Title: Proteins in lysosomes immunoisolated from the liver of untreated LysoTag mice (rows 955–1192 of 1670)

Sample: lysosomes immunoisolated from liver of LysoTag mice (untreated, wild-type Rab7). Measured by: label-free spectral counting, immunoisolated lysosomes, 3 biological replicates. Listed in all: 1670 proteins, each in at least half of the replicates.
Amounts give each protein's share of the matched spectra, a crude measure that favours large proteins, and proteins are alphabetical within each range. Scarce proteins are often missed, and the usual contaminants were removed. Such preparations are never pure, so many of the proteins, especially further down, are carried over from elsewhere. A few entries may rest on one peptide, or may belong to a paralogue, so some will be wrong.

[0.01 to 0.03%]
Abcb4 (Phosphatidylcholine translocator ABCB4) [P21440]: annotated in: cell membrane and apical cell membrane; Acan (Aggrecan core protein) [Q61282]: annotated in: secreted and extracellular space; Acsl4 (Long-chain-fatty-acid--CoA ligase 4) [Q9QUJ7]: annotated in: mitochondrion and peroxisome; Actr2 (Actin-related protein 2) [P61161]: annotated in: cytoplasm and cytoskeleton; Actr3 (Actin-related protein 3) [Q99JY9]: annotated in: cytoplasm and cytoskeleton; Agxt2 (Alanine--glyoxylate aminotransferase 2, mitochondrial) [Q3UEG6]: annotated in: mitochondrion; Ak3 (GTP:AMP phosphotransferase AK3, mitochondrial) [Q9WTP7]: annotated in: mitochondrion; Akr1c13 (Aldo-keto reductase family 1 member C13) [Q8VC28]; Akr1c14 (3-alpha-hydroxysteroid dehydrogenase type 1) [Q91WT7]; Akr7a2 (Aflatoxin B1 aldehyde reductase member 2) [Q8CG76]: annotated in: mitochondrion and Golgi; Alad (Delta-aminolevulinic acid dehydratase) [P10518]: annotated in: cytoplasm and cytosol; Ap1s1 (AP-1 complex subunit sigma-1A) [P61967]: annotated in: Golgi and cytoplasmic vesicle membrane; Ap3d1 (AP-3 complex subunit delta-1) [O54774]: annotated in: cytoplasm and Golgi; Apeh (Acylamino-acid-releasing enzyme) [Q8R146]: annotated in: cytoplasm; Apmap (Adipocyte plasma membrane-associated protein) [Q9D7N9]: annotated in: membrane; Apoa2 (Apolipoprotein A-II) [P09813]: annotated in: secreted; Apom (Apolipoprotein M) [Q9Z1R3]: annotated in: secreted; Arcn1 (Coatomer subunit delta) [Q5XJY5]: annotated in: cytoplasm and Golgi; Arfrp1 (ADP-ribosylation factor-related protein 1) [Q8BXL7]: annotated in: Golgi; Arpc4 (Actin-related protein 2/3 complex subunit 4) [P59999]: annotated in: cytoplasm and cytoskeleton.
Arpc5 (Actin-related protein 2/3 complex subunit 5) [Q9CPW4]: annotated in: cytoplasm and cytoskeleton; Arsg (Arylsulfatase G) [Q3TYD4]: annotated in: lysosome; Atl2 (Atlastin-2) [Q6PA06]: annotated in: endoplasmic reticulum; Atp1b3 (Sodium/potassium-transporting ATPase subunit beta-3) [P97370]: annotated in: apical cell membrane and basolateral cell membrane; Atp2b1 (Plasma membrane calcium-transporting ATPase 1) [G5E829]: annotated in: cell membrane and basolateral cell membrane; Atp2c1 (Calcium-transporting ATPase type 2C member 1) [Q80XR2]: annotated in: Golgi; Atp6v0a2 (V-type proton ATPase 116 kDa subunit a 2) [P15920]: annotated in: cell membrane and endosome membrane; Atp6v1h (V-type proton ATPase subunit H) [Q8BVE3]: annotated in: cytoplasmic vesicle and clathrin-coated vesicle membrane; B3gat3 (Galactosylgalactosylxylosylprotein 3-beta-glucuronosyltransferase 3) [P58158]: annotated in: Golgi; Bcap31 (B-cell receptor-associated protein 31) [Q61335]: annotated in: endoplasmic reticulum; Bckdhb (2-oxoisovalerate dehydrogenase subunit beta, mitochondrial) [Q6P3A8]: annotated in: mitochondrion; Blvrb (Flavin reductase (NADPH)) [Q923D2]: annotated in: cytoplasm; Bud23 (18S rRNA (guanine-N(7))-methyltransferase) [Q9CY21]: annotated in: nucleus and nucleoplasm; C1galt1 (Glycoprotein-N-acetylgalactosamine 3-beta-galactosyltransferase 1) [Q9JJ06]: annotated in: membrane; C1qtnf5 (Complement C1q tumor necrosis factor-related protein 5) [Q8K479]: annotated in: secreted; Ca14 (Carbonic anhydrase 14) [Q9WVT6]: annotated in: membrane; Capza1 (F-actin-capping protein subunit alpha-1) [P47753]: annotated in: cytoplasm and cytoskeleton; Capzb (F-actin-capping protein subunit beta) [P47757]: annotated in: cytoplasm and cytoskeleton; Cc2d1a (Coiled-coil and C2 domain-containing protein 1A) [Q8K1A6]: annotated in: cytoplasm and nucleus; Ccdc47 (PAT complex subunit CCDC47) [Q9D024]: annotated in: endoplasmic reticulum and rough endoplasmic reticulum membrane.
Cct5 (T-complex protein 1 subunit epsilon) [P80316]: annotated in: cytoplasm and cytoskeleton; Cct8 (T-complex protein 1 subunit theta) [P42932]: annotated in: cytoplasm and cytoskeleton; Cd81 (CD81 antigen) [P35762]: annotated in: cell membrane and basolateral cell membrane; Ceacam1 (Cell adhesion molecule CEACAM1) [P31809]: annotated in: cell membrane and lateral cell membrane; Cers2 (Ceramide synthase 2) [Q924Z4]: annotated in: endoplasmic reticulum; Cltb (Clathrin light chain B) [Q6IRU5]: annotated in: cytoplasmic vesicle membrane and membrane; Cmbl (Carboxymethylenebutenolidase homolog) [Q8R1G2]: annotated in: cytoplasm and cytosol; Cnp (2',3'-cyclic-nucleotide 3'-phosphodiesterase) [P16330]: annotated in: membrane and melanosome; Col4a1 (Collagen alpha-1(IV) chain) [P02463]: annotated in: secreted and extracellular space; Copb2 (Coatomer subunit beta') [O55029]: annotated in: cytoplasm and cytosol; Copg1 (Coatomer subunit gamma-1) [Q9QZE5]: annotated in: cytoplasm and cytosol; Cox6b1 (Cytochrome c oxidase subunit 6B1) [P56391]: annotated in: mitochondrion; Cpb2 (Carboxypeptidase B2) [Q9JHH6]: annotated in: secreted; Cr1l (Complement component receptor 1-like protein) [Q64735]: annotated in: membrane; Ctnnd1 (Catenin delta-1) [P30999]: annotated in: cell junction and adherens junction; Cwf19l2 (CWF19-like protein 2) [Q8BG79]; Cxadr (Coxsackievirus and adenovirus receptor homolog) [P97792]: annotated in: cell membrane and basolateral cell membrane; Cyba (Cytochrome b-245 light chain) [Q61462]: annotated in: cell membrane; Cyc1 (Cytochrome c1, heme protein, mitochondrial) [Q9D0M3]: annotated in: mitochondrion; Cyfip1 (Cytoplasmic FMR1-interacting protein 1) [Q7TMB8]: annotated in: cytoplasm and perinuclear region.
Cyp39a1 (24-hydroxycholesterol 7-alpha-hydroxylase) [Q9JKJ9]: annotated in: endoplasmic reticulum and microsome membrane; Cyp3a25 (Cytochrome P450 3A25) [O09158]: annotated in: endoplasmic reticulum and microsome membrane; Cyp4a12a (Cytochrome P450 4A12A) [Q91WL5]: annotated in: endoplasmic reticulum and microsome membrane; Dbt (Lipoamide acyltransferase component of branched-chain alpha-keto acid dehydrogenase complex, mitochondrial) [P53395]: annotated in: mitochondrion; Dctn2 (Dynactin subunit 2) [Q99KJ8]: annotated in: cytoplasm and cytoskeleton; Dnajb11 (DnaJ homolog subfamily B member 11) [Q99KV1]: annotated in: endoplasmic reticulum; Dpysl2 (Dihydropyrimidinase-related protein 2) [O08553]: annotated in: cytoplasm and cytosol; Dysf (Dysferlin) [Q9ESD7]: annotated in: cell membrane and sarcolemma; Ear1 (Eosinophil cationic protein 1) [P97426]: annotated in: cytoplasmic granule; Eci1 (Enoyl-CoA delta isomerase 1, mitochondrial) [P42125]: annotated in: mitochondrion; Eif3a (Eukaryotic translation initiation factor 3 subunit A) [P23116]: annotated in: cytoplasm and cytoskeleton; Elob (Elongin-B) [P62869]: annotated in: nucleus; Enpp3 (Ectonucleotide pyrophosphatase/phosphodiesterase family member 3) [Q6DYE8]: annotated in: cell membrane and apical cell membrane; Entpd1 (Ectonucleoside triphosphate diphosphohydrolase 1) [P55772]: annotated in: membrane and caveola; Epb41l2 (Band 4.1-like protein 2) [O70318]: annotated in: cytoplasm and cytoskeleton; Ergic2 (Endoplasmic reticulum-Golgi intermediate compartment protein 2) [Q9CR89]: annotated in: endoplasmic reticulum and Golgi; Esyt1 (Extended synaptotagmin-1) [Q3U7R1]: annotated in: endoplasmic reticulum and cell membrane; F10 (Coagulation factor X) [O88947]: annotated in: secreted; Fabp4 (Fatty acid-binding protein, adipocyte) [P04117]: annotated in: cytoplasm and nucleus; Fads1 (Acyl-CoA (8-3)-desaturase) [Q920L1]: annotated in: endoplasmic reticulum and mitochondrion.
Fads2 (Acyl-CoA 6-desaturase) [Q9Z0R9]: annotated in: endoplasmic reticulum; FAM120A (Constitutive coactivator of PPAR-gamma-like protein 1) [Q6A0A9]: annotated in: cytoplasm and cell membrane; Fam20a (Pseudokinase FAM20A) [Q8CID3]: annotated in: secreted and Golgi; Fam234a (Protein FAM234A) [Q8C0Z1]: annotated in: membrane; Fam234b (Protein FAM234B) [Q8BYI8]: annotated in: membrane and Golgi; Fbxo6 (F-box only protein 6) [Q9QZN4]: annotated in: cytoplasm; Fgl1 (Fibrinogen-like protein 1) [Q71KU9]: annotated in: secreted; Fuca2 (Plasma alpha-L-fucosidase) [Q99KR8]: annotated in: secreted; Furin (Furin) [P23188]: annotated in: Golgi and cell membrane; Gcc2 (GRIP and coiled-coil domain-containing protein 2) [Q8CHG3]: annotated in: cytoplasm and Golgi; Gimap4 (GTPase IMAP family member 4) [Q99JY3]: annotated in: cytoplasm and cytosol; Gna13 (Guanine nucleotide-binding protein subunit alpha-13) [P27601]: annotated in: membrane and melanosome; Gnaq (Guanine nucleotide-binding protein G(q) subunit alpha) [P21279]: annotated in: cell membrane and Golgi; Golga3 (Golgin subfamily A member 3) [P55937]: annotated in: cytoplasm and Golgi; Golph3 (Golgi phosphoprotein 3) [Q9CRA5]: annotated in: Golgi and mitochondrion; Gsn (Gelsolin) [P13020]: annotated in: cytoplasm and cytoskeleton; Gtf2i (General transcription factor II-I) [Q9ESZ8]: annotated in: cytoplasm and nucleus; H2ac4 (Histone H2A type 1-B) [C0HKE1]: annotated in: nucleus and chromosome; Hint3 (Adenosine 5'-monophosphoramidase HINT3) [Q9CPS6]: annotated in: cytoplasm and nucleus; Hm13 (Signal peptide peptidase) [Q9D8V0]: annotated in: endoplasmic reticulum and membrane.
Hras (GTPase HRas) [Q61411]: annotated in: cell membrane and Golgi; Hs2st1 (Heparan sulfate 2-O-sulfotransferase 1) [Q8R3H7]: annotated in: Golgi; Hsd17b10 (3-hydroxyacyl-CoA dehydrogenase type-2) [O08756]: annotated in: mitochondrion; Hyal1 (Hyaluronidase-1) [Q91ZJ9]: annotated in: secreted and lysosome; Ifitm2 (Interferon-induced transmembrane protein 2) [Q99J93]: annotated in: cell membrane and lysosome; Igfbp4 (Insulin-like growth factor-binding protein 4) [P47879]: annotated in: secreted; Ighg1 (Ig gamma-1 chain C region, membrane-bound form) [P01869]: annotated in: cell membrane; Igtp (Immunity-related GTPase family M protein 3) [Q9DCE9]: annotated in: endoplasmic reticulum and cytoplasmic vesicle membrane; Insr (Insulin receptor) [P15208]: annotated in: cell membrane and recycling endosome membrane; Iqgap1 (Ras GTPase-activating-like protein IQGAP1) [Q9JKF1]: annotated in: cell membrane and nucleus; Itih3 (Inter-alpha-trypsin inhibitor heavy chain H3) [Q61704]: annotated in: secreted; Iyd (Iodotyrosine deiodinase 1) [Q9DCX8]: annotated in: cell membrane and cytoplasmic vesicle membrane; Kdelr1 (ER lumen protein-retaining receptor 1) [Q99JH8]: annotated in: Golgi and cytoplasmic vesicle; Kiaa2013 (Uncharacterized protein KIAA2013) [Q91X21]: annotated in: membrane; Kif13b (Kinesin family member 13B) [A0A286YCV9]; Krt18 (Keratin, type I cytoskeletal 18) [P05784]: annotated in: nucleus and cytoplasm; Lpcat3 (Lysophospholipid acyltransferase 5) [Q91V01]: annotated in: endoplasmic reticulum; Lpl (Lipoprotein lipase) [P11152]: annotated in: cell membrane and secreted; Lsr (Lipolysis-stimulated lipoprotein receptor) [Q99KG5]: annotated in: cell membrane and cell junction; Lum (Lumican) [P51885]: annotated in: secreted and extracellular space.
Mavs (Mitochondrial antiviral-signaling protein) [Q8VCF0]: annotated in: mitochondrion and peroxisome; Me1 (NADP-dependent malic enzyme) [P06801]: annotated in: cytoplasm; Mios (GATOR2 complex protein MIOS) [Q8VE19]: annotated in: lysosome; Mlycd (Malonyl-CoA decarboxylase, mitochondrial) [Q99J39]: annotated in: cytoplasm and mitochondrion; Mmut (Methylmalonyl-CoA mutase, mitochondrial) [P16332]: annotated in: mitochondrion and cytoplasm; Mpc2 (Mitochondrial pyruvate carrier 2) [Q9D023]: annotated in: mitochondrion; Mpdu1 (Mannose-P-dolichol utilization defect 1 protein) [Q9R0Q9]: annotated in: membrane; Mpo (Myeloperoxidase) [P11247]: annotated in: lysosome; Mreg (Melanoregulin) [Q6NVG5]: annotated in: apical cell membrane and melanosome membrane; Mup21 (Major urinary protein 21) [Q80YX8]; Nat8f1 (N-acetyltransferase 8F1) [Q9JIZ0]: annotated in: membrane; Nat8f2 (N-acetyltransferase family 8 member 2) [Q8CHQ9]: annotated in: membrane; Ndufa9 (NADH dehydrogenase [ubiquinone] 1 alpha subcomplex subunit 9, mitochondrial) [Q9DC69]: annotated in: mitochondrion; Ndufs3 (NADH dehydrogenase [ubiquinone] iron-sulfur protein 3, mitochondrial) [Q9DCT2]: annotated in: mitochondrion; Niban1 (Protein Niban 1) [Q3UW53]: annotated in: cytoplasm and membrane; Nras (GTPase NRas) [P08556]: annotated in: cell membrane and Golgi; Nudt12 (NAD-capped RNA hydrolase NUDT12) [Q9DCN1]: annotated in: cytoplasm and peroxisome; Orm1 (Alpha-1-acid glycoprotein 1) [Q60590]: annotated in: secreted; Osbpl9 (Oxysterol-binding protein-related protein 9) [A2A8Z1]: annotated in: late endosome membrane and Golgi; Ostm1 (Osteopetrosis-associated transmembrane protein 1) [Q8BGT0]: annotated in: lysosome.
Pcbp1 (Poly(rC)-binding protein 1) [P60335]: annotated in: nucleus and cytoplasm; Pcca (Propionyl-CoA carboxylase alpha chain, mitochondrial) [Q91ZA3]: annotated in: mitochondrion; Pck1 (Phosphoenolpyruvate carboxykinase, cytosolic [GTP]) [Q9Z2V4]: annotated in: cytoplasm and cytosol; Pgd (6-phosphogluconate dehydrogenase, decarboxylating) [Q9DCD0]: annotated in: cytoplasm; Pikfyve (1-phosphatidylinositol 3-phosphate 5-kinase) [Q9Z1T6]: annotated in: endosome membrane and early endosome membrane; Pip4p1 (Type 1 phosphatidylinositol 4,5-bisphosphate 4-phosphatase) [Q3TWL2]: annotated in: late endosome membrane and lysosome; Plpp3 (Phospholipid phosphatase 3) [Q99JY8]: annotated in: cell membrane and basolateral cell membrane; Pls3 (Plastin-3) [Q99K51]: annotated in: cytoplasm; Pltp (Phospholipid transfer protein) [P55065]: annotated in: secreted and nucleus; Pon3 (Serum paraoxonase/lactonase 3) [Q62087]: annotated in: secreted and extracellular space; Prdx2 (Peroxiredoxin-2) [Q61171]: annotated in: cytoplasm; Proc (Vitamin K-dependent protein C) [P33587]: annotated in: secreted and Golgi; Psma4 (Proteasome subunit alpha type-4) [Q9R1P0]: annotated in: cytoplasm and nucleus; Psma5 (Proteasome subunit alpha type-5) [Q9Z2U1]: annotated in: cytoplasm and nucleus; Psma6 (Proteasome subunit alpha type-6) [Q9QUM9]: annotated in: cytoplasm and nucleus; Psmd2 (26S proteasome non-ATPase regulatory subunit 2) [Q8VDM4]; Psme1 (Proteasome activator complex subunit 1) [P97371]; Ptprc (Receptor-type tyrosine-protein phosphatase C) [P06800]: annotated in: cell membrane and membrane raft; Qprt (Nicotinate-nucleotide pyrophosphorylase [carboxylating]) [Q91X91]; Rab35 (Ras-related protein Rab-35) [Q6PHN9]: annotated in: cell membrane and membrane.
Rab43 (Ras-related protein Rab-43) [Q8CG50]: annotated in: cytoplasmic vesicle and phagosome; Rab4a (Ras-related protein Rab-4A) [P56371]: annotated in: membrane and cytoplasm; Rack1 (Small ribosomal subunit protein RACK1) [P68040]: annotated in: cell membrane and cytoplasm; Rala (Ras-related protein Ral-A) [P63321]: annotated in: cell membrane and cleavage furrow; Rap2a (Ras-related protein Rap-2a) [Q80ZJ1]: annotated in: midbody and cell projection; Rarres2 (Retinoic acid receptor responder protein 2) [Q9DD06]: annotated in: secreted; Rpl12 (Large ribosomal subunit protein uL11) [P35979]: annotated in: cytoplasm; Rpl18a (Large ribosomal subunit protein eL20) [P62717]: annotated in: cytoplasm; Rpl27 (Large ribosomal subunit protein eL27) [P61358]: annotated in: cytoplasm and cytosol; Rpl3 (Large ribosomal subunit protein uL3) [P27659]: annotated in: nucleus and nucleolus; Rpl8 (Large ribosomal subunit protein uL2) [P62918]: annotated in: cytoplasm; Rps10 (Small ribosomal subunit protein eS10) [P63325]: annotated in: cytoplasm and nucleus; Rps19 (Small ribosomal subunit protein eS19) [Q9CZX8]: annotated in: cytoplasm and nucleus; Rps25 (Small ribosomal subunit protein eS25) [P62852]: annotated in: cytoplasm; Rps3a (Small ribosomal subunit protein eS1) [P97351]: annotated in: cytoplasm and nucleus; Rps5 (Small ribosomal subunit protein uS7) [P97461]: annotated in: cytoplasm and nucleus; Rps7 (Small ribosomal subunit protein eS7) [P62082]: annotated in: cytoplasm and cytoskeleton; Rps9 (Small ribosomal subunit protein uS4) [Q6ZWN5]: annotated in: cytoplasm and nucleus; Scd1 (Acyl-CoA desaturase 1) [P13516]: annotated in: endoplasmic reticulum and microsome membrane; Sdc4 (Syndecan-4) [O35988]: annotated in: membrane and secreted.
Sdhb (Succinate dehydrogenase [ubiquinone] iron-sulfur subunit, mitochondrial) [Q9CQA3]: annotated in: mitochondrion; Sec13 (Protein SEC13 homolog) [Q9D1M0]: annotated in: cytoplasmic vesicle and copii-coated vesicle membrane; Sec24b (SEC24 homolog B, COPII coat complex component) [Q80ZX0]; Sec24c (SEC24 homolog C, COPII coat complex component) [G3X972]; Sec61a1 (Protein transport protein Sec61 subunit alpha isoform 1) [P61620]: annotated in: endoplasmic reticulum; Selenop (Selenoprotein P) [P70274]: annotated in: secreted; Septin11 (Septin-11) [Q8C1B7]: annotated in: cytoplasm and cytoskeleton; Serpina3m (Serine protease inhibitor A3M) [Q03734]: annotated in: secreted; Serpine2 (Glia-derived nexin) [Q07235]: annotated in: secreted and extracellular space; Sigmar1 (Sigma non-opioid intracellular receptor 1) [O55242]: annotated in: nucleus and cytoplasmic vesicle; Slc16a1 (Monocarboxylate transporter 1) [P53986]: annotated in: cell membrane and basolateral cell membrane; Slc20a2 (Sodium-dependent phosphate transporter 2) [Q80UP8]: annotated in: cell membrane and apical cell membrane; Slc25a10 (Mitochondrial dicarboxylate carrier) [Q9QZD8]: annotated in: mitochondrion; Slc25a11 (Mitochondrial 2-oxoglutarate/malate carrier protein) [Q9CR62]: annotated in: mitochondrion; Slc25a4 (ADP/ATP translocase 1) [P48962]: annotated in: mitochondrion and membrane; Slc26a11 (Sodium-independent sulfate anion transporter) [Q80ZD3]: annotated in: cell membrane and lysosome; Slc29a1 (Equilibrative nucleoside transporter 1) [Q9JIM1]: annotated in: basolateral cell membrane and apical cell membrane; Slc2a9 (Solute carrier family 2, facilitated glucose transporter member 9) [Q3T9X0]: annotated in: basolateral cell membrane and apical cell membrane; Slc38a7 (Sodium-coupled neutral amino acid transporter 7) [Q8BWH0]: annotated in: lysosome and cell projection; Slc39a4 (Zinc transporter ZIP4) [Q78IQ7]: annotated in: cell membrane and recycling endosome membrane.
Slc49a4 (Solute carrier family 49 member 4) [Q8BFQ6]: annotated in: lysosome; Slc6a12 (Sodium- and chloride-dependent betaine transporter) [P31651]: annotated in: basolateral cell membrane and cell membrane; Slco2b1 (Solute carrier organic anion transporter family member 2B1) [Q8BXB6]: annotated in: cell membrane and basal cell membrane; Snap29 (Synaptosomal-associated protein 29) [Q9ERB0]: annotated in: cytoplasm and Golgi; Sort1 (Sortilin) [Q6PHU5]: annotated in: Golgi and endosome membrane; Spg21 (Maspardin) [Q9CQC8]: annotated in: cytoplasm; Sphk2 (Sphingosine kinase 2) [Q9JIA7]: annotated in: lysosome and cytoplasm; Srrm1 (Serine/arginine repetitive matrix protein 1) [Q52KI8]: annotated in: nucleus; Stard3nl (STARD3 N-terminal-like protein) [Q9DCI3]: annotated in: late endosome membrane; Stip1 (Stress-induced-phosphoprotein 1) [Q60864]: annotated in: cytoplasm and nucleus; Stk16 (Serine/threonine-protein kinase 16) [O88697]: annotated in: cytoplasm and perinuclear region; Sts (Steryl-sulfatase) [P50427]: annotated in: microsome membrane and endoplasmic reticulum; Stt3a (Dolichyl-diphosphooligosaccharide--protein glycosyltransferase subunit STT3A) [P46978]: annotated in: endoplasmic reticulum; Syncrip (Heterogeneous nuclear ribonucleoprotein Q) [Q7TMK9]: annotated in: nucleus and nucleoplasm; Sypl1 (Synaptophysin-like protein 1) [O09117]: annotated in: cytoplasmic vesicle membrane and melanosome; Tcn2 (Transcobalamin-2) [O88968]: annotated in: secreted; Tmem115 (Transmembrane protein 115) [Q9WUH1]: annotated in: Golgi; Tmem168 (Transmembrane protein 168) [Q91VX9]: annotated in: nucleus; Tmem175 (Endosomal/lysosomal proton channel TMEM175) [Q9CXY1]: annotated in: endosome membrane and lysosome; Tmem87a (Transmembrane protein 87A) [Q8BXN9]: annotated in: cell membrane and Golgi.
Tmprss6 (Transmembrane protease serine 6) [Q9DBI0]: annotated in: cell membrane; Tom1l2 (TOM1-like protein 2) [Q5SRX1]; Tpm3-rs7 (Tropomyosin 3, related sequence 7) [D3Z2H9]; Tpst1 (Protein-tyrosine sulfotransferase 1) [O70281]: annotated in: Golgi; Ttpa (Alpha-tocopherol transfer protein) [Q8BWP5]: annotated in: cytoplasm; Ugdh (UDP-glucose 6-dehydrogenase) [O70475]; Uggt1 (UDP-glucose:glycoprotein glucosyltransferase 1) [Q6P5E4]: annotated in: endoplasmic reticulum; Ugt1a5 (UDP-glucuronosyltransferase) [B2RT14]; Ugt1a6 (UDP-glucuronosyltransferase 1A6) [Q64435]: annotated in: microsome and endoplasmic reticulum; Ugt2b37 (UDP-glucuronosyltransferase) [Q8VCN3]; Unc93b1 (Protein unc-93 homolog B1) [Q8VCW4]: annotated in: endoplasmic reticulum and endosome; Usp12 (Ubiquitin carboxyl-terminal hydrolase 12) [Q9D9M2]: annotated in: nucleus and cytoplasm; Vamp3 (Vesicle-associated membrane protein 3) [P63024]: annotated in: early endosome membrane and recycling endosome membrane; Vapa (Vesicle-associated membrane protein-associated protein A) [Q9WV55]: annotated in: endoplasmic reticulum and cell membrane; Vti1a (Vesicle transport through interaction with t-SNAREs homolog 1A) [O89116]: annotated in: Golgi; Yipf3 (Protein YIPF3) [Q3UDR8]: annotated in: cell membrane and Golgi; Yipf4 (Protein YIPF4) [Q8C407]: annotated in: Golgi; Zdhhc17 (Palmitoyltransferase ZDHHC17) [Q80TN5]: annotated in: Golgi and cytoplasmic vesicle membrane.